SLC16A1 – Monocarboxylate transporter 1, Chlorocebus sabaeus

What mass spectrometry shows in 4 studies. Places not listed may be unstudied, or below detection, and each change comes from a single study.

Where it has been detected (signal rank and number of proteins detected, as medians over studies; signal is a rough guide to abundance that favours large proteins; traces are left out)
COS-7 cells; rank 1200 of 7900 (1 study)
Vero E6 cells; rank 1700 of 6100 (1 study)
Vero E6 cells (Chlorocebus sabaeus with Severe acute respiratory syndrome coronavirus 2); rank 1600 of 5300 (2 studies, 1300 to 1900)

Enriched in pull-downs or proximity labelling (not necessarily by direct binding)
anti-GFP pull-downs from transfected COS7 cells; GFP-Rac1 Q61L pull-down vs GFP alone: 3.7-fold (n=3)
anti-GFP pull-downs from transfected COS7 cells; GFP-Rac1 P29S/Q61L pull-down vs GFP alone: 3.8-fold (n=3)